# NVIE_1457 Uncharacterized protein in Nitrososphaera viennensis [A0A060HQ44]

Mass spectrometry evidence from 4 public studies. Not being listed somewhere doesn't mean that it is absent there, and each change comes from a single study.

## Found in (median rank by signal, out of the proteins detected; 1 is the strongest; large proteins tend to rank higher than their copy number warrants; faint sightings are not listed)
• cultured cells  no. 20 of 1100 (2 studies, 6 to 33)

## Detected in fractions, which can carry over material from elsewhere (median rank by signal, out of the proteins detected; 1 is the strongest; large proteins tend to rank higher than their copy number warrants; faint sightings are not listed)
• cultured cells, acid-extracted chromatin proteins  no. 8 of 97 (1 study)
• cultured cells, membranes  no. 36 of 530 (1 study)

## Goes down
• 0.1 mM vs 2 mM inorganic carbon, with catalase, in Nitrososphaera viennensis strain EN76 cultures: 4.2-fold (n=9)
• 0 mM vs 0.25 mM inorganic carbon, with pyruvate, in Nitrososphaera viennensis strain EN76 cultures: 7.6-fold (n=5)